Proteins captured by the D3 probe at 10 µM in Pseudomonas aeruginosa PAO1, versus vehicle

Pseudomonas aeruginosa PAO1 cells were treated with 10 µM D3, a clickable probe compound targeting the quinolone synthase PqsC, or with DMSO. Probe-bound proteins were biotinylated by click chemistry after lysis, enriched on streptavidin and identified by DIA mass spectrometry. This comparison establishes which proteins the probe labels, against which competition by follow-up compounds can be judged.

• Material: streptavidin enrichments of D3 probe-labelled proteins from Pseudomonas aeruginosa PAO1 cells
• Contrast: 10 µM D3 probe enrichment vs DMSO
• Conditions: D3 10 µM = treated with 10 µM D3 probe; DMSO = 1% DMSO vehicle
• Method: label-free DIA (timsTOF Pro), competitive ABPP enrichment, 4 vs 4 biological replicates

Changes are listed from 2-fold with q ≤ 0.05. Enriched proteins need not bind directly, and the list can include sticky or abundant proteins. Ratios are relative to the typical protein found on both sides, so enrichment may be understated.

Of 2906 proteins tested, 63 were enriched.

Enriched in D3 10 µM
gene	protein	fold_change
PA3695	Serine aminopeptidase S33 domain-containing protein	25-fold
PA1053	Glycine zipper 2TM domain-containing protein	14-fold
PA3734	Poly(ethylene terephthalate) hydrolase	14-fold
PA2949	Probable lipase	13-fold
PA3238	AB hydrolase-1 domain-containing protein	13-fold
pagL	Lipid A deacylase PagL	12-fold
tesA	Esterase TesA	11-fold
PA3301	Serine aminopeptidase S33 domain-containing protein	11-fold
PA1343	Sn-glycerol-3-phosphate transporter	11-fold
pqsC	2-heptyl-4(1H)-quinolone synthase subunit PqsC	9.5-fold
PA4968	Esterase	8.7-fold
estA	Esterase EstA	8.4-fold
PA1640	PNPLA domain-containing protein	8.4-fold
PA4318	RDD domain-containing protein	8.1-fold
PA3598	CN hydrolase domain-containing protein	7.6-fold
quiP	Acyl-homoserine lactone acylase QuiP	7-fold
phaD	Poly(3-hydroxyalkanoic acid) depolymerase	6.4-fold
PA3797	CN hydrolase domain-containing protein	6.3-fold
phaC2	Poly(3-hydroxyalkanoic acid) synthase 2	6.2-fold
PA0308	Serine aminopeptidase S33 domain-containing protein	5.7-fold
PA3859	Carboxylesterase	5.4-fold
PA3226	Probable hydrolase	5.4-fold
PA1907	Dienelactone hydrolase	4.8-fold
fabF2	3-oxoacyl-[acyl-carrier-protein] synthase 2	4.8-fold
phaC1	Poly(3-hydroxyalkanoic acid) synthase 1	4.4-fold
PA3712	Tellurite resistance TerB family protein	4.1-fold
pprB	Two-component response regulator PprB	4-fold
pvdQ	Acyl-homoserine lactone acylase PvdQ	3.8-fold
ambE	AMB antimetabolite synthetase AmbE	3.5-fold
PA5245	Glyoxalase	3.3-fold
PA3628	S-formylglutathione hydrolase	3.2-fold
pqsD	Anthraniloyl-CoA anthraniloyltransferase	3.1-fold
rhlA	3-(3-hydroxydecanoyloxy)decanoate synthase	3-fold
PA3794	MFS transporter	2.9-fold
phzG1	Probable pyridoxamine 5'-phosphate oxidase	2.9-fold
PA3352	Flagellar protein FlgN	2.8-fold
PA2502	Protein kinase domain-containing protein	2.8-fold
PA2896	Probable sigma-70 factor, ECF subfamily	2.7-fold
bphP	Bacteriophytochrome	2.7-fold
PA1027	aldehyde dehydrogenase (NAD(+))	2.6-fold
fabF1	3-oxoacyl-[acyl-carrier-protein] synthase 2	2.5-fold
PA3931	Methionine ABC transporter substrate-binding protein	2.5-fold
PA4991	Probable FAD-dependent oxidoreductase PA4991	2.5-fold
PA5061	Poly(3-hydroxyalkanoate) granule-associated protein PhaI	2.5-fold
PA2660	Patatin-like phospholipase family protein	2.4-fold
mdcD	Malonate decarboxylase beta subunit	2.3-fold
ispB	Octaprenyl-diphosphate synthase	2.3-fold
PA4075	Class I SAM-dependent methyltransferase	2.3-fold
PA0704	Probable amidase	2.3-fold
pchF	Pyochelin synthetase PchF	2.3-fold
recN	DNA repair protein RecN	2.2-fold
PA0951	UPF0761 membrane protein PA0951	2.2-fold
PA0930	histidine kinase	2.2-fold
rpsA	Small ribosomal subunit protein bS1	2.1-fold
PA2567	Cyclic di-GMP phosphodiesterase PA2567	2.1-fold
tig	Trigger factor	2.1-fold
PA2371	Probable ClpA/B-type protease	2.1-fold
PA1349	YCII-related domain-containing protein	2-fold
PA4576	endopeptidase La	2-fold
PA3230	N-acetyltransferase	2-fold
pchE	Pyochelin synthetase PchE	2-fold
PA1304	Probable oligopeptidase	2-fold

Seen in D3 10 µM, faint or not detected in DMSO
gene_name	name	replicates_detected
PA3509	Probable hydrolase	4/4

PqsC is enriched about 9-fold, within a set dominated by serine-aminopeptidase-like and AB-hydrolase enzymes, esterases, lipases and PagL. The polyhydroxyalkanoate synthases PhaC1 and PhaC2 and the depolymerase PhaD are also captured.